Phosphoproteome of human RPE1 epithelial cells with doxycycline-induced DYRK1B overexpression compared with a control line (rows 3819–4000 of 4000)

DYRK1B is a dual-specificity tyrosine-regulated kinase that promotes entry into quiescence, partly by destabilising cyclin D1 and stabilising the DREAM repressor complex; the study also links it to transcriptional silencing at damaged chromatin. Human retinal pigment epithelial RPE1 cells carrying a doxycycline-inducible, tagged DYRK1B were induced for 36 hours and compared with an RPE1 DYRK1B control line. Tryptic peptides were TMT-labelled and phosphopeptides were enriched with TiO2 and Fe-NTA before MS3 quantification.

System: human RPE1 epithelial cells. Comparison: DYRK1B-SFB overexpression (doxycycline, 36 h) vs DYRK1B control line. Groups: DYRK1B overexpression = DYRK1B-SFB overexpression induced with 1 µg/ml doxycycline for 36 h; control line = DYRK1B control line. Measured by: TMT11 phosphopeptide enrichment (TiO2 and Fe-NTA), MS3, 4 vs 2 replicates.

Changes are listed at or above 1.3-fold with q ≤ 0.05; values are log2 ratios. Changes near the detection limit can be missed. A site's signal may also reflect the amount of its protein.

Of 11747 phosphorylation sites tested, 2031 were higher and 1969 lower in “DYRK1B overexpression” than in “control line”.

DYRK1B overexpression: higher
gene,site,protein id,log2 ratio,consistent replicates,q
PLEC,S4622,Q15149,+0.4,4/4,0.008
TANC1,S444,Q9C0D5,+0.4,4/4,0.001
CDKN1B,S10,P46527,+0.4,4/4,0.02
SUCO,T1072,Q9UBS9,+0.4,4/4,0.03
SCAMP3,S76,O14828,+0.4,4/4,0.0006
SVIL,S319,O95425,+0.4,4/4,0.03
CENPC,T331,Q03188,+0.4,4/4,0.005
UBAP2L,S454,Q14157,+0.4,4/4,0.001
LBR,S97,Q14739,+0.4,4/4,0.0006
NCOR1,S158,O75376,+0.4,4/4,0.006
DIS3L2,S875,Q8IYB7,+0.4,4/4,0.01
AHCTF1,S1884,Q8WYP5,+0.4,4/4,0.05
SNRK,S351,Q9NRH2,+0.4,4/4,0.005
DDX3X,S606,O00571,+0.4,4/4,0.0005
NMT1,S47,P30419,+0.4,4/4,0.0006
GARS1,S653,P41250,+0.4,4/4,0.0009
PPFIBP1,S466,Q86W92,+0.4,4/4,0.002
PHF12,S131,Q96QT6,+0.4,4/4,0.01
PLEC,T4623,Q15149,+0.4,4/4,0.0006
FOXO1,S287,Q12778,+0.4,4/4,0.02
CCM2,S416,Q9BSQ5,+0.4,4/4,0.01
CALD1,S783,Q05682,+0.4,4/4,0.01
SPECC1L,S887,Q69YQ0,+0.4,4/4,0.001
PRKD2,S374,Q9BZL6,+0.4,4/4,0.04
ARHGAP5,S1218,Q13017,+0.4,4/4,0.0005
RAB11FIP5,S391,Q9BXF6,+0.4,4/4,0.005
MCRS1,S85,Q96EZ8,+0.4,4/4,0.02
COPB2,S859,P35606,+0.4,4/4,0.0003
PABIR1,S147,Q96E09,+0.4,4/4,0.03
ABLIM1,S352,O14639,+0.4,4/4,0.02
BOD1L1,S538,Q8NFC6,+0.4,4/4,0.04
SENP3,S169,Q9H4L4,+0.4,4/4,0.006
PIKFYVE,S299,Q9Y2I7,+0.4,4/4,0.003
AHNAK,S5530,Q09666,+0.4,4/4,0.007
PPP1R12A,S995,O14974,+0.4,4/4,0.03
GAS2L1,S355,Q99501,+0.4,4/4,0.02
NOP2,S58,P46087,+0.4,4/4,0.009
NAP1L4,S54,Q99733,+0.4,4/4,0.04
CHD8,S2046,Q9HCK8,+0.4,4/4,0.008
HIGD1A,S8,Q9Y241,+0.4,4/4,0.01
MPZL1,S260,O95297,+0.4,4/4,0.002
DEPDC5,S525,O75140,+0.4,4/4,0.01
PPIP5K2,S1006,O43314,+0.4,4/4,0.003
GTPBP1,S12,O00178,+0.4,4/4,0.002
GPATCH8,S758,Q9UKJ3,+0.4,4/4,0.0007
GOLGA3,S465,Q08378,+0.4,4/4,0.01
MYH9,T1146,P35579,+0.4,4/4,0.05
STX6,S2,O43752,+0.4,4/4,0.02
ARHGEF40,S255,Q8TER5,+0.4,4/4,0.008
RRP1B,S513,Q14684,+0.4,4/4,0.001
AKAP13,S2723,Q12802,+0.4,4/4,0.008
FMNL1,S184,O95466,+0.4,4/4,0.009
SF3B1,T434,O75533,+0.4,4/4,0.02
WDTC1,S511,Q8N5D0,+0.4,4/4,0.02
ZNF800,S464,Q2TB10,+0.4,4/4,0.04
C17orf75,S18,Q9HAS0,+0.4,4/4,0.008
PHLDB1,S465,Q86UU1,+0.4,4/4,0.01
MYBBP1A,S1159,Q9BQG0,+0.4,4/4,0.005
SYMPK,S1175,Q92797,+0.4,4/4,0.01
S100A13,S32,Q99584,+0.4,4/4,0.003
REPS2,S493,Q8NFH8,+0.4,4/4,0.003
ARHGEF26,S80,Q96DR7,+0.4,4/4,0.003
AKAP8,S328,O43823,+0.4,4/4,0.002
ZNF358,S487,Q9NW07,+0.4,4/4,0.008
AKAP12,S1331,Q02952,+0.4,4/4,0.0006
POLDIP3,S44,Q9BY77,+0.4,4/4,0.01
AHNAK,S1042,Q09666,+0.4,4/4,0.04
ZC3H13,S198,Q5T200,+0.4,4/4,0.001
XRN2,S475,Q9H0D6,+0.4,4/4,0.004
EHBP1L1,S310,Q8N3D4,+0.4,4/4,0.007
C2CD3,S2114,Q4AC94,+0.4,4/4,0.007
EIF4G2,T514,P78344,+0.4,4/4,0.03
PHLDB2,S415,Q86SQ0,+0.4,4/4,0.004
POC5,S105,Q8NA72,+0.4,4/4,0.0005
PPP3CB,S478,P16298,+0.4,4/4,0.02
SEMA3F,Y219,Q13275,+0.4,4/4,0.04
AMPD2,S22,Q01433,+0.4,4/4,0.002
GAK,S829,O14976,+0.4,4/4,0.003
TP53BP2,S480,Q13625,+0.4,4/4,0.02
RBM33,S765,Q96EV2,+0.4,4/4,0.002
MAP3K11,S740,Q16584,+0.4,4/4,0.0003
SLTM,S1002,Q9NWH9,+0.4,4/4,0.002
ATAT1,S276,Q5SQI0,+0.4,4/4,0.006
LMO7,T278,Q8WWI1,+0.4,4/4,0.04
RPL15,S97,P61313,+0.4,4/4,0.01
EXOC7,S283,Q9UPT5,+0.4,4/4,0.02
SPECC1L,S831,Q69YQ0,+0.4,4/4,0.002
OGFR,S537,Q9NZT2,+0.4,4/4,0.004
RAI14,T297,Q9P0K7,+0.4,4/4,0.005
LARP1,S766,Q6PKG0,+0.4,4/4,0.001
ARMC9,T655,Q7Z3E5,+0.4,4/4,0.02
CCNY,S326,Q8ND76,+0.4,4/4,0.001
GPATCH2,S195,Q9NW75,+0.4,4/4,0.0008
SPAG7,S114,O75391,+0.4,4/4,0.03
SIPA1L3,T1705,O60292,+0.4,4/4,0.01
RBM10,S710,P98175,+0.4,4/4,0.05
ZFYVE16,S946,Q7Z3T8,+0.4,4/4,0.04
RBM14,T206,Q96PK6,+0.4,4/4,0.002
TJP1,S125 and/or S131,Q07157,+0.4,4/4,0.005
GLCCI1,S345,Q86VQ1,+0.4,4/4,0.002
ARK2N,S67,Q96B23,+0.4,4/4,0.04
PRR12,S865,Q9ULL5,+0.4,4/4,0.03
SRGAP1,S1010,Q7Z6B7,+0.4,4/4,0.005
TP53RK,T8,Q96S44,+0.4,4/4,0.003
TNIK,S769,Q9UKE5,+0.4,4/4,0.003
TPD52L2,S166,O43399,+0.4,4/4,0.008
CEP170B,S829,Q9Y4F5,+0.4,4/4,0.03
RLIM,T349,Q9NVW2,+0.4,4/4,0.02
TBC1D10A,S407,Q9BXI6,+0.4,4/4,0.001
SVIL,S707,O95425,+0.4,4/4,0.003
CCSAP,S240,Q6IQ19,+0.4,4/4,0.02
ANKRD17,S156,O75179,+0.4,4/4,0.04
ARFGAP2,S368,Q8N6H7,+0.4,4/4,0.02
PHF2,S1059,O75151,+0.4,4/4,0.003
PEAK1,S370,Q9H792,+0.4,4/4,0.004
PRRC2B,S613,Q5JSZ5,+0.4,4/4,0.02
EEF2K,S18,O00418,+0.4,4/4,0.002
PACS2,S390,Q86VP3,+0.4,4/4,0.04
SMC4,T44,Q9NTJ3,+0.4,4/4,0.001
WDR44,S50,Q5JSH3,+0.4,4/4,0.002
ARHGEF2/RGPD3,S143,Q92974,+0.4,4/4,0.02
SMG6,S332,Q86US8,+0.4,4/4,0.004

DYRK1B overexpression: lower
symbol,site,accession,log2 ratio,consistent replicates,q
BOP1,S126 and/or S127,Q14137,-0.4,4/4,0.005
DBF4,S359,Q9UBU7,-0.4,4/4,0.01
HUWE1,S2362,Q7Z6Z7,-0.4,4/4,0.001
RBBP6,S1179,Q7Z6E9,-0.4,4/4,0.002
HNRNPD,S80,Q14103,-0.4,4/4,0.007
PCYT1A,S347,P49585,-0.4,4/4,0.004
PRDM2,S796,Q13029,-0.4,4/4,0.03
SUZ12,S546,Q15022,-0.4,4/4,0.0006
NOL3,T149,O60936,-0.4,4/4,0.02
ZNF217,T409,O75362,-0.4,4/4,0.001
NUCKS1,S214,Q9H1E3,-0.4,4/4,0.001
ANKLE2,S268,Q86XL3,-0.4,4/4,0.02
MPRIP,S326,Q6WCQ1,-0.4,4/4,0.02
NUSAP1,T182,Q9BXS6,-0.4,4/4,0.03
ZNF768,S139,Q9H5H4,-0.4,4/4,0.004
FOXJ2,S170,Q9P0K8,-0.4,4/4,0.004
ZC3H13,S1292,Q5T200,-0.4,4/4,0.004
JMJD1C,S317,Q15652,-0.4,4/4,0.005
ZRSR2,S349,Q15696,-0.4,4/4,0.05
ERCC5,S384,P28715,-0.4,4/4,0.0008
UNG,S23,P13051,-0.4,4/4,0.001
MKI67,S108,P46013,-0.4,4/4,0.001
CLASP2,S360,O75122,-0.4,4/4,0.01
PDS5B,S1257,Q9NTI5,-0.4,4/4,0.0008
MDC1,S964,Q14676,-0.4,4/4,0.008
JPH2,S238,Q9BR39,-0.4,4/4,0.02
PDCD4,S94,Q53EL6,-0.4,4/4,0.002
MAP4,S787,P27816,-0.4,4/4,0.009
C2CD5,S659,Q86YS7,-0.4,4/4,0.007
AHNAK,S5763,Q09666,-0.4,4/4,0.0005
IRF2BP2,S318,Q7Z5L9,-0.4,4/4,0.002
RPS6,S240,P62753,-0.4,4/4,0.0008
SRRM2,S1824,Q9UQ35,-0.4,4/4,0.001
MCRS1,S22,Q96EZ8,-0.4,4/4,0.05
SRRM1,S740,Q8IYB3,-0.4,4/4,0.005
PIKFYVE,S307,Q9Y2I7,-0.4,4/4,0.04
SHROOM3,T576,Q8TF72,-0.4,4/4,0.01
NFIC,S194,P08651,-0.4,4/4,0.008
ROBO1,S1606,Q9Y6N7,-0.4,4/4,0.002
LIN52,S53,Q52LA3,-0.4,4/4,0.002
SMARCC2,S283,Q8TAQ2,-0.4,4/4,0.002
CCDC25,S204,Q86WR0,-0.4,4/4,0.0005
YEATS2,S447,Q9ULM3,-0.4,4/4,0.007
GTF2I,S823,P78347,-0.4,4/4,0.03
CUSTOS,S138,Q96C57,-0.4,4/4,0.002
H1-5,S2,P16401,-0.4,4/4,0.002
CDCA2,S710,Q69YH5,-0.4,4/4,0.02
PHACTR2,S23,O75167,-0.4,4/4,0.002
MKI67,S308,P46013,-0.4,4/4,0.002
SLC19A1,S225,P41440,-0.4,4/4,0.001
HIRIP3,S530,Q9BW71,-0.4,4/4,0.0008
AGFG1,T177,P52594,-0.4,4/4,0.03
FKBP15,S356,Q5T1M5,-0.4,4/4,0.04
LARP1,S521,Q6PKG0,-0.4,4/4,0.0007
LMO7,T1584,Q8WWI1,-0.4,4/4,0.04
CUL4B,T85,Q13620,-0.4,4/4,0.004
BLTP1,S2603,Q2LD37,-0.4,4/4,0.002
MAGED2,S2,Q9UNF1,-0.4,4/4,0.02
MAP1A,T504,P78559,-0.4,4/4,0.002
PAG1,S288,Q9NWQ8,-0.4,4/4,0.005